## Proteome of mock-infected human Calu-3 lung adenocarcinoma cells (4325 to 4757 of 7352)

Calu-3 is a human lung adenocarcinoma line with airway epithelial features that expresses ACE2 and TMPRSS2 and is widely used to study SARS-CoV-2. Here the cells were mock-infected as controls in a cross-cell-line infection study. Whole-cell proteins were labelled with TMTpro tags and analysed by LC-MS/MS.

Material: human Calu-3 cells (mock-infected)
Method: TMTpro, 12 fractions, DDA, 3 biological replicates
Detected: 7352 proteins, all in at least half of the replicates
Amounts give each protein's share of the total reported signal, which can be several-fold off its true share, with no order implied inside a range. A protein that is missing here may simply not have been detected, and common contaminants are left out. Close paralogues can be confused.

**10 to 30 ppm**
AAMDC
ABCB11
ABCB6
ABCB8
ABCC2
ABCC5
ABCD1
ABHD5
ACBD6
ACTR5
ACTR8
AFAP1
AFTPH
AGA
AHCYL1
AHR
AIFM2
ALG11
ALG13
AMPD2
ANAPC10
ANXA13
AP1AR
APOL1
ARHGAP23
ARHGAP42
ARHGAP8
ARHGEF12
ARHGEF7
ARID1B
ARID4B
ARID5B
ARL15
ARSB
ASCC2
ASRGL1
ATF7IP
ATM
ATP7B
B4GALT7
BABAM1
BAD
BAG5
BAX
BEND3
BET1
BICD2
BRD8
BRMS1L
BSPRY
BUD23
C1orf174
C2CD5
C6orf89
CALCOCO2
CARD19
CASP4
CASP6
CBLL1
CCDC127
CCDC22
CCNA2
CCNY
CDC42EP4
CDCA8
CDK5RAP2
CDS1
CDYL
CEBPB
CEP55
CETN3
CGGBP1
CHAF1A
CHD7
CHKA
CHST13
CHUK
CKS1B
CLDN1
CLGN
CLK1
CLN6
CMC1
COA1
COG7
COG8
COL2A1
COQ7
CORO2A
CRLF3
CSNK1D
CSRP2
CTDP1
CTDSPL2
CUX1
CXorf38
CYP2S1
DAAM1
DAPK3
DAXX
DCTPP1
DERPC
DGKA
DHX33
DNA2
DNAJB14
DNAJC25
DNASE1L1
DOCK1
DSN1
DTD1
DYNLL2
EIF4E2
EIPR1
ELF1
ENDOG
EPHB4
EXOC6B
F2RL1
FAM111A
FARP2
FCF1
FCGRT
FER
FGFR1OP2
FIBP
FKBP1A
FKRP
FN3KRP
FOSL1
FTL
GAB1
GALK2
GALNT12
GCHFR
GDAP2
GINS1
GLUL
GMEB2
GNB4
GPATCH1
GPHN
GPRC5C
GSK3A
GTF2H2
GTPBP3
GUF1
GULP1
HAUS4
HAX1
HIC2
HIKESHI
HIP1
HNF1A
HSCB
IFI16
IGSF3
IL1RN
INTS11
ISCA1
ITGA1
JTB
KCNN4
KCTD5
KDM5A
LAMTOR5
LANCL2
LDAF1
LONP2
LRP10
LRRC20
LSM7
MAEA
MAFF
MAGI1
MAN1A2
MAN2B2
MANBA
MAOA
MAP3K7
MAP7D2
MAPKAPK2
MAU2
MBD1
MED16
MED17
MED6
MEF2D
METTL3
MICAL3
MID1
MIEF1
MIOS
MLF2
MLKL
MLLT3
MMP14
MMP15
MPI
MPP1
MRPL10
MRPL51
MRPS24
MSL3
MTCL2
MTERF4
MTF2
MTFMT
MYO5C
NAA40
NCAPH2
NDE1
NDUFAF1
NEDD4
NEK9
NFKB1
NOMO1
NPEPL1
NR3C1
NRBP1
NSMCE3
NUBP1
NUDT12
OSBPL11
OTUB2
PAPSS2
PARG
PCBP3
PEX16
PGAP4
PGK2
PHKA1
PHKB
PHKG2
PHLDB2
PHRF1
PHYHIPL
PI4K2B
PIGW
PIK3AP1
PIK3C3
PIP4K2B
PITHD1
PLCD3
PMS2
POLE3
PPFIBP2
PPP2R2D
PPP2R5E
PRDM2
PRKD2
PRPF38B
PRR12
PSMF1
PSMG2
PTGFRN
PTPMT1
PTPN2
PUDP
PYCR3
QNG1
QTRT1
RAB34
RAB38
RAB4B
RABL6
RAC2
RAD51
RALGAPB
RANBP10
RANBP9
RARRES1
RBIS
RBM15B
RBPJ
RCOR3
RDH10
RELCH
RIMOC1
RNF169
RNF185
RNF2
RNF34
RNGTT
RPE
RPL22L1
RPP25
S100A4
SAP30
SBF1
SDE2
SEC14L2
SEC22A
SENP3
SERINC3
SETX
SH3BP1
SHOC2
SIRT5
SKA3
SLC12A9
SLC19A1
SLC25A19
SLC25A46
SLC34A2
SLC38A10
SLC4A7
SLC9A6
SNIP1
SNX14
SNX18
SOD3
SORBS1
SORBS3
SOWAHC
SP100
SPAST
SPON1
STAT5B
STAU2
STK10
STK4
STRIP1
STX8
STXBP6
SUCO
SYP
SYTL1
SZRD1
TAB1
TACO1
TAF4
TAF6
TANC1
TAOK1
TBC1D23
TDP2
TEFM
THAP11
TJAP1
TLE3
TMT1A
TOM1L1
TOP3A
TOPBP1
TRAF2
TRAM2
TRAPPC11
TRAPPC4
TRAPPC5
TRIM29
TRIM56
TRIP4
TSC1
TTC13
TTC17
TTC38
TTI2
TYMS
UBE2D1
UBE2R2
UBE4B
UBN1
UBQLN1
UBTD2
UCKL1
UNC119B
UNC13D
UPP1
USP11
VAV2
VKORC1L1
VMA12
VMA22
VPS11
VPS28
VPS33B
VPS72
VTI1A
WBP4
WDR45B
WDR48
WWP2
XPO6
YEATS2
YTHDC2
ZBTB11
ZDHHC17
ZFYVE16
ZNF217
ZNF385A
ZNF451
ZNF574
ZNF706
ZZEF1

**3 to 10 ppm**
ARHGAP32
ATE1
ATXN1L
B3GALT6
C18orf32
CCDC9
CEACAM6
COG3
COX16
CTDSPL
DYM
ESS2
GAMT
GLMN
GRAMD2B
HSF1
MICB
MTMR1
NFATC2
PAAF1
PDSS2
PHC2
PHF8
PIP4P1
RWDD1
SEZ6L2
SRP19
STARD7
STEAP3
SUMF1
SUOX
THG1L
TIMM22
TMEM38B
USF2
VPS4A
ZCCHC17
ZNF552